Title: PPP2R2A Serine/threonine-protein phosphatase 2A 55 kDa regulatory subunit B alpha isoform, Macaca fascicularis

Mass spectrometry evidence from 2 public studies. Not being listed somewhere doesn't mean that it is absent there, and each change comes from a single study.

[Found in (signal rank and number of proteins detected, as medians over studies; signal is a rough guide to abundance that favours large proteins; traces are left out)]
* cerebral cortex: #580 of 5300 (1 study)
* spinal cord: #970 of 5200 (1 study)

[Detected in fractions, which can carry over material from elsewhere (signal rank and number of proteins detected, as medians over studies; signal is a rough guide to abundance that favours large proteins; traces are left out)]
* cerebral cortex, synaptosomes: #1700 of 7900 (1 study)